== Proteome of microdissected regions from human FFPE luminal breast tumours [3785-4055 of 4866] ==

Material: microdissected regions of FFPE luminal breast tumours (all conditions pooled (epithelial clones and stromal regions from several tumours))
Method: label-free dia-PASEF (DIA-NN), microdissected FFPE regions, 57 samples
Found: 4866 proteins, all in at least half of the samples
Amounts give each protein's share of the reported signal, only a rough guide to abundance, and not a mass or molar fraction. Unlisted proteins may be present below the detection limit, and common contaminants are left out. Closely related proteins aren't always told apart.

rank,gene,name,share (ppm),seen_in
3785,BUD13,BUD13 homolog,19,37/57
3786,AAMP,Angio-associated migratory cell protein,19,43/57
3787,CXXC1,CXXC-type zinc finger protein 1,19,38/57
3788,CCDC86,Coiled-coil domain-containing protein 86,19,40/57
3789,BRD2,Bromodomain-containing protein 2,19,40/57
3790,PANK2,"Pantothenate kinase 2, mitochondrial",19,44/57
3791,ARMCX1,Armadillo repeat-containing X-linked protein 1,19,43/57
3792,CARD19,Caspase recruitment domain-containing protein 19,19,50/57
3793,WDR12,Ribosome biogenesis protein WDR12,19,37/57
3794,C1orf122,Uncharacterized protein C1orf122,19,44/57
3795,MRPS33,Small ribosomal subunit protein mS33,19,47/57
3796,WASHC3,WASH complex subunit 3,19,48/57
3797,ANKRD44,Serine/threonine-protein phosphatase 6 regulatory ankyrin repeat subunit B,19,38/57
3798,TAF5,Transcription initiation factor TFIID subunit 5,19,49/57
3799,INTS13,Integrator complex subunit 13,19,52/57
3800,VPS26C,Vacuolar protein sorting-associated protein 26C,19,46/57
3801,AP1S2,AP-1 complex subunit sigma-2,19,44/57
3802,ELMOD2,ELMO domain-containing protein 2,19,39/57
3803,MVB12A,Multivesicular body subunit 12A,19,31/57
3804,SPAST,Spastin,19,44/57
3805,STAG1,Cohesin subunit SA-1,19,51/57
3806,ERC1,ELKS/Rab6-interacting/CAST family member 1,19,51/57
3807,CAPZA2,F-actin-capping protein subunit alpha-2,19,54/57
3808,SRPX,Sushi repeat-containing protein SRPX,19,35/57
3809,ABI2,Abl interactor 2,19,55/57
3810,FGD5,"FYVE, RhoGEF and PH domain-containing protein 5",19,43/57
3811,CLIP2,CAP-Gly domain-containing linker protein 2,19,39/57
3812,ZC3H13,Zinc finger CCCH domain-containing protein 13,19,44/57
3813,PUM3,Pumilio homolog 3,19,33/57
3814,PSMG1,Proteasome assembly chaperone 1,19,54/57
3815,PYGO2,Pygopus homolog 2,19,41/57
3816,CIB1,Calcium and integrin-binding protein 1,19,52/57
3817,PRKG1,cGMP-dependent protein kinase 1,19,48/57
3818,TRIM38,E3 ubiquitin-protein ligase TRIM38,19,30/57
3819,CARS2,"Probable cysteine--tRNA ligase, mitochondrial",19,44/57
3820,PHKA2,"Phosphorylase b kinase regulatory subunit alpha, liver isoform",19,43/57
3821,AHDC1,Transcription factor Gibbin,19,47/57
3822,SMOC2,SPARC-related modular calcium-binding protein 2,19,39/57
3823,FTO,Alpha-ketoglutarate-dependent dioxygenase FTO,19,49/57
3824,STX17,Syntaxin-17,19,34/57
3825,BST1,ADP-ribosyl cyclase/cyclic ADP-ribose hydrolase 2,19,44/57
3826,GPALPP1,GPALPP motifs-containing protein 1,19,48/57
3827,FAM98A,Protein FAM98A,18,55/57
3828,DAPK3,Death-associated protein kinase 3,18,44/57
3829,NECTIN1,Nectin-1,18,44/57
3830,YIPF5,Protein YIPF5,18,52/57
3831,CHCHD6,MICOS complex subunit MIC25,18,47/57
3832,ARID1B,AT-rich interactive domain-containing protein 1B,18,56/57
3833,MADD,MAP kinase-activating death domain protein,18,56/57
3834,ATN1,Atrophin-1,18,36/57
3835,CTDSP1,Carboxy-terminal domain RNA polymerase II polypeptide A small phosphatase 1,18,42/57
3836,C12orf57,Protein C10,18,54/57
3837,MRPL46,Large ribosomal subunit protein mL46,18,57/57
3838,LNPEP,Leucyl-cystinyl aminopeptidase,18,43/57
3839,ATAD3A,ATPase family AAA domain-containing protein 3A,18,43/57
3840,RAMAC,RNA guanine-N7 methyltransferase activating subunit,18,54/57
3841,LGMN,Legumain,18,51/57
3842,DDX50,ATP-dependent RNA helicase DDX50,18,57/57
3843,ENOPH1,Enolase-phosphatase E1,18,48/57
3844,MED17,Mediator of RNA polymerase II transcription subunit 17,18,32/57
3845,PEX19,Peroxisomal biogenesis factor 19,18,39/57
3846,UBXN4,UBX domain-containing protein 4,18,56/57
3847,FAM177A1,Protein FAM177A1,18,31/57
3848,CSTF3,Cleavage stimulation factor subunit 3,18,46/57
3849,MRPL20,Large ribosomal subunit protein bL20m,18,47/57
3850,S100A16,Protein S100-A16,18,38/57
3851,POGLUT1,Protein O-glucosyltransferase 1,18,38/57
3852,HDDC3,"Guanosine-3',5'-bis(diphosphate) 3'-pyrophosphohydrolase MESH1",18,41/57
3853,KRR1,KRR1 small subunit processome component homolog,18,51/57
3854,CUL2,Cullin-2,18,47/57
3855,ARHGAP12,Rho GTPase-activating protein 12,18,45/57
3856,SNRNP40,U5 small nuclear ribonucleoprotein 40 kDa protein,18,46/57
3857,SYNJ2,Synaptojanin-2,18,39/57
3858,BCL10,B-cell lymphoma/leukemia 10,18,48/57
3859,LRPAP1,Alpha-2-macroglobulin receptor-associated protein,18,57/57
3860,HMCN1,Hemicentin-1,18,46/57
3861,ACSS3,"Acyl-CoA synthetase short-chain family member 3, mitochondrial",18,45/57
3862,RETREG2,Reticulophagy regulator 2,18,46/57
3863,PSPH,Phosphoserine phosphatase,18,45/57
3864,APOOL,MICOS complex subunit MIC27,18,49/57
3865,NGLY1,Peptide-N(4)-(N-acetyl-beta-glucosaminyl)asparagine amidase,18,43/57
3866,COG4,Conserved oligomeric Golgi complex subunit 4,18,45/57
3867,PIP4K2B,Phosphatidylinositol 5-phosphate 4-kinase type-2 beta,18,46/57
3868,LRWD1,Leucine-rich repeat and WD repeat-containing protein 1,18,52/57
3869,NCOA2,Nuclear receptor coactivator 2,18,51/57
3870,LTBP4,Latent-transforming growth factor beta-binding protein 4,18,47/57
3871,ARHGAP29,Rho GTPase-activating protein 29,18,36/57
3872,C8B,Complement component C8 beta chain,18,48/57
3873,C9orf78,Splicing factor C9orf78,18,32/57
3874,CRMP1,Dihydropyrimidinase-related protein 1,18,50/57
3875,AKAP17A,A-kinase anchor protein 17A,18,42/57
3876,SMPDL3B,Acid sphingomyelinase-like phosphodiesterase 3b,18,38/57
3877,YARS2,"Tyrosine--tRNA ligase, mitochondrial",18,49/57
3878,HCK,Tyrosine-protein kinase HCK,18,35/57
3879,PPHLN1,Periphilin-1,18,46/57
3880,MTFR1L,Mitochondrial fission regulator 1-like,18,51/57
3881,HSD17B7,3-keto-steroid reductase/17-beta-hydroxysteroid dehydrogenase 7,18,41/57
3882,MFN2,Mitofusin-2,18,43/57
3883,UTP18,U3 small nucleolar RNA-associated protein 18 homolog,18,43/57
3884,GTPBP3,"5-taurinomethyluridine-[tRNA] synthase subunit GTPB3, mitochondrial",18,43/57
3885,LLGL1,Lethal(2) giant larvae protein homolog 1,18,55/57
3886,SERPINA6,Corticosteroid-binding globulin,18,33/57
3887,PUDP,Pseudouridine-5'-phosphatase,18,49/57
3888,TXLNG,Gamma-taxilin,18,42/57
3889,HDAC2,Histone deacetylase 2,17,50/57
3890,SDCBP,Syntenin-1,17,56/57
3891,MAP4K4,Mitogen-activated protein kinase kinase kinase kinase 4,17,40/57
3892,NDUFAF3,NADH dehydrogenase [ubiquinone] 1 alpha subcomplex assembly factor 3,17,50/57
3893,CBL,E3 ubiquitin-protein ligase CBL,17,40/57
3894,GSTZ1,Maleylacetoacetate isomerase,17,32/57
3895,EXOSC5,Exosome complex component RRP46,17,55/57
3896,RBFOX2,RNA binding protein fox-1 homolog 2,17,44/57
3897,HAPLN3,Hyaluronan and proteoglycan link protein 3,17,35/57
3898,APOC2,Apolipoprotein C-II,17,35/57
3899,SFRP2,Secreted frizzled-related protein 2,17,34/57
3900,PHKB,Phosphorylase b kinase regulatory subunit beta,17,44/57
3901,WBP2,WW domain-binding protein 2,17,38/57
3902,CAAP1,Caspase activity and apoptosis inhibitor 1,17,38/57
3903,WAPL,Wings apart-like protein homolog,17,39/57
3904,TMA16,Translation machinery-associated protein 16,17,44/57
3905,SARG,Specifically androgen-regulated gene protein,17,35/57
3906,PLBD2,Putative phospholipase B-like 2,17,35/57
3907,PEX5,Peroxisomal targeting signal 1 receptor,17,37/57
3908,SETD3,Actin-histidine N-methyltransferase,17,57/57
3909,CERT1,Ceramide transfer protein,17,50/57
3910,BMS1,Ribosome biogenesis protein BMS1 homolog,17,47/57
3911,IGF1R,Insulin-like growth factor 1 receptor,17,40/57
3912,MAN2C1,Alpha-mannosidase 2C1,17,46/57
3913,HSPA13,Heat shock 70 kDa protein 13,17,50/57
3914,WDR46,WD repeat-containing protein 46,17,45/57
3915,ISG20,Interferon-stimulated gene 20 kDa protein,17,32/57
3916,NTAN1,Protein N-terminal asparagine amidohydrolase,17,40/57
3917,ANKZF1,tRNA endonuclease ANKZF1,17,50/57
3918,UBE2E3,Ubiquitin-conjugating enzyme E2 E3,17,33/57
3919,NACC1,Nucleus accumbens-associated protein 1,17,46/57
3920,IRAK4,Interleukin-1 receptor-associated kinase 4,17,55/57
3921,RAB31,Ras-related protein Rab-31,17,57/57
3922,WDR55,WD repeat-containing protein 55,17,47/57
3923,ZW10,Centromere/kinetochore protein zw10 homolog,17,43/57
3924,SPAG7,Sperm-associated antigen 7,17,42/57
3925,SERPINB8,Serpin B8,17,56/57
3926,CETN2,Centrin-2,17,51/57
3927,SRCAP,Helicase SRCAP,17,53/57
3928,ZNG1A,Zinc-regulated GTPase metalloprotein activator 1A,17,38/57
3929,TBCK,TBC domain-containing protein kinase-like protein,17,38/57
3930,TOE1,Target of EGR1 protein 1,17,29/57
3931,COQ6,"Ubiquinone biosynthesis monooxygenase COQ6, mitochondrial",17,46/57
3932,PAGR1,PAXIP1-associated glutamate-rich protein 1,17,48/57
3933,MAN1A1,"Mannosyl-oligosaccharide 1,2-alpha-mannosidase IA",17,32/57
3934,SFSWAP,"Splicing factor, suppressor of white-apricot homolog",17,48/57
3935,CEP170B,Centrosomal protein of 170 kDa protein B,17,35/57
3936,CHID1,Chitinase domain-containing protein 1,17,41/57
3937,PADI2,Protein-arginine deiminase type-2,17,34/57
3938,GCHFR,GTP cyclohydrolase 1 feedback regulatory protein,17,44/57
3939,FHIT,Bis(5'-adenosyl)-triphosphatase,17,47/57
3940,VRK3,Serine/threonine-protein kinase VRK3,17,47/57
3941,SMIM20,Small integral membrane protein 20,17,38/57
3942,MRPL40,Large ribosomal subunit protein mL40,17,55/57
3943,HPCAL1,Hippocalcin-like protein 1,17,47/57
3944,THOC5,THO complex subunit 5,17,39/57
3945,IRF9,Interferon regulatory factor 9,17,36/57
3946,SYMPK,Symplekin,17,56/57
3947,MTIF2,"Translation initiation factor IF-2, mitochondrial",17,37/57
3948,ANKMY2,Ankyrin repeat and MYND domain-containing protein 2,17,41/57
3949,SMYD3,Histone-lysine N-methyltransferase SMYD3,17,43/57
3950,STK3,Serine/threonine-protein kinase 3,17,45/57
3951,MLH1,DNA mismatch repair protein Mlh1,17,36/57
3952,TUT7,Terminal uridylyltransferase 7,17,36/57
3953,DUSP12,Dual specificity protein phosphatase 12,17,49/57
3954,TTC38,Tetratricopeptide repeat protein 38,17,53/57
3955,APOL2,Apolipoprotein L2,17,55/57
3956,SEC11A,Signal peptidase complex catalytic subunit SEC11A,17,47/57
3957,FAM133B/FAM133A,Protein FAM133B,17,32/57
3958,COMMD3,COMM domain-containing protein 3,17,56/57
3959,BCR,Breakpoint cluster region protein,17,44/57
3960,EFR3A,Protein EFR3 homolog A,17,43/57
3961,CLDN3,Claudin-3,17,34/57
3962,KIAA1143,Uncharacterized protein KIAA1143,17,40/57
3963,PLEKHA7,Pleckstrin homology domain-containing family A member 7,17,38/57
3964,NDE1,Nuclear distribution protein nudE homolog 1,17,55/57
3965,FAM98C,Protein FAM98C,17,42/57
3966,RRM1,Ribonucleoside-diphosphate reductase large subunit,17,46/57
3967,NIFK,MKI67 FHA domain-interacting nucleolar phosphoprotein,17,52/57
3968,CYFIP2,Cytoplasmic FMR1-interacting protein 2,17,32/57
3969,EXOSC8,Exosome complex component RRP43,17,47/57
3970,NFATC2,"Nuclear factor of activated T-cells, cytoplasmic 2",17,41/57
3971,SCFD2,Sec1 family domain-containing protein 2,17,53/57
3972,CCDC25,Coiled-coil domain-containing protein 25,17,47/57
3973,TIMM22,Mitochondrial import inner membrane translocase subunit Tim22,17,57/57
3974,DNAJC10,DnaJ homolog subfamily C member 10,17,49/57
3975,TRUB1,Pseudouridylate synthase TRUB1,16,53/57
3976,ARHGEF11,Rho guanine nucleotide exchange factor 11,16,46/57
3977,LIG1,DNA ligase 1,16,34/57
3978,HRAS,GTPase HRas,16,42/57
3979,L3HYPDH,Trans-3-hydroxy-L-proline dehydratase,16,35/57
3980,MFSD1,Lysosomal dipeptide transporter MFSD1,16,48/57
3981,PPP6R3,Serine/threonine-protein phosphatase 6 regulatory subunit 3,16,43/57
3982,LRCH3,DISP complex protein LRCH3,16,57/57
3983,HAUS1,HAUS augmin-like complex subunit 1,16,41/57
3984,VPS8,Vacuolar protein sorting-associated protein 8 homolog,16,45/57
3985,TAF4,Transcription initiation factor TFIID subunit 4,16,57/57
3986,RERE,Arginine-glutamic acid dipeptide repeats protein,16,43/57
3987,CDK12,Cyclin-dependent kinase 12,16,36/57
3988,UACA,Uveal autoantigen with coiled-coil domains and ankyrin repeats,16,48/57
3989,ISCU,Iron-sulfur cluster assembly enzyme ISCU,16,38/57
3990,RBP1,Retinol-binding protein 1,16,39/57
3991,UROD,Uroporphyrinogen decarboxylase,16,47/57
3992,GK,Glycerol kinase,16,31/57
3993,FADD,FAS-associated death domain protein,16,35/57
3994,SLC30A9,"Proton-coupled zinc antiporter SLC30A9, mitochondrial",16,42/57
3995,CELSR2,Cadherin EGF LAG seven-pass G-type receptor 2,16,37/57
3996,SELPLG,P-selectin glycoprotein ligand 1,16,34/57
3997,EXOSC4,Exosome complex component RRP41,16,49/57
3998,GON7,EKC/KEOPS complex subunit GON7,16,33/57
3999,SPON1,Spondin-1,16,31/57
4000,PELP1,"Proline-, glutamic acid- and leucine-rich protein 1",16,41/57
4001,KLHL42,Kelch-like protein 42,16,44/57
4002,RIF1,Telomere-associated protein RIF1,16,45/57
4003,SSU72,RNA polymerase II subunit A C-terminal domain phosphatase SSU72,16,36/57
4004,UVRAG,UV radiation resistance-associated gene protein,16,37/57
4005,HDAC6,Protein deacetylase HDAC6,16,48/57
4006,ERLEC1,Endoplasmic reticulum lectin 1,16,42/57
4007,CAMKK2,Calcium/calmodulin-dependent protein kinase kinase 2,16,40/57
4008,WDR36,WD repeat-containing protein 36,16,51/57
4009,BRIX1,Ribosome biogenesis protein BRX1 homolog,16,41/57
4010,PFDN5,Prefoldin subunit 5,16,49/57
4011,TC2N,Tandem C2 domains nuclear protein,16,30/57
4012,MAP4K5,Mitogen-activated protein kinase kinase kinase kinase 5,16,47/57
4013,PPP1CC,Serine/threonine-protein phosphatase PP1-gamma catalytic subunit,16,37/57
4014,FGFR1OP2,FGFR1 oncogene partner 2,16,30/57
4015,DST,Dystonin,16,40/57
4016,NF2,Merlin,16,39/57
4017,FBXO7,F-box only protein 7,16,43/57
4018,GMEB1,Glucocorticoid modulatory element-binding protein 1,16,51/57
4019,TRABD,TraB domain-containing protein,16,37/57
4020,BIRC6,Dual E2 ubiquitin-conjugating enzyme/E3 ubiquitin-protein ligase BIRC6,16,51/57
4021,SNX33,Sorting nexin-33,16,41/57
4022,ABCB8,Mitochondrial potassium channel ATP-binding subunit,16,43/57
4023,VPS25,Vacuolar protein-sorting-associated protein 25,16,51/57
4024,MRPL3,Large ribosomal subunit protein uL3m,16,36/57
4025,POLR2C,DNA-directed RNA polymerase II subunit RPB3,16,49/57
4026,CSAD,Cysteine sulfinic acid decarboxylase,16,29/57
4027,TDP2,Tyrosyl-DNA phosphodiesterase 2,16,35/57
4028,UBL7,Ubiquitin-like protein 7,16,48/57
4029,STC2,Stanniocalcin-2,16,29/57
4030,DDX31,ATP-dependent DNA helicase DDX31,16,45/57
4031,PPIC,Peptidyl-prolyl cis-trans isomerase C,16,31/57
4032,NDUFA5,NADH dehydrogenase [ubiquinone] 1 alpha subcomplex subunit 5,16,50/57
4033,KPNA2,Importin subunit alpha-1,16,53/57
4034,AFG2B,ATPase family gene 2 protein homolog B,16,57/57
4035,HOOK2,Protein Hook homolog 2,16,35/57
4036,TRAM1,Translocating chain-associated membrane protein 1,16,47/57
4037,GRHL2,Grainyhead-like protein 2 homolog,16,29/57
4038,PHF10,PHD finger protein 10,16,37/57
4039,DENND4B,DENN domain-containing protein 4B,16,40/57
4040,CMTR1,Cap-specific mRNA (nucleoside-2'-O-)-methyltransferase 1,16,42/57
4041,CLK2,Dual specificity protein kinase CLK2,16,42/57
4042,NEO1,Neogenin,16,38/57
4043,RIPOR1,Rho family-interacting cell polarization regulator 1,16,38/57
4044,PRKD2,Serine/threonine-protein kinase D2,16,45/57
4045,ARHGEF40,Rho guanine nucleotide exchange factor 40,15,49/57
4046,PCIF1,mRNA (2'-O-methyladenosine-N(6)-)-methyltransferase,15,41/57
4047,ZFYVE1,Zinc finger FYVE domain-containing protein 1,15,38/57
4048,THBS3,Thrombospondin-3,15,34/57
4049,SHARPIN,Sharpin,15,52/57
4050,VARS2,"Valine--tRNA ligase, mitochondrial",15,31/57
4051,VMA22,Vacuolar ATPase assembly protein VMA22,15,36/57
4052,BAK1,Bcl-2 homologous antagonist/killer,15,47/57
4053,GLCCI1,Glucocorticoid-induced transcript 1 protein,15,44/57
4054,COX20,"Cytochrome c oxidase assembly protein COX20, mitochondrial",15,37/57
4055,NLRP2,"NACHT, LRR and PYD domains-containing protein 2",15,41/57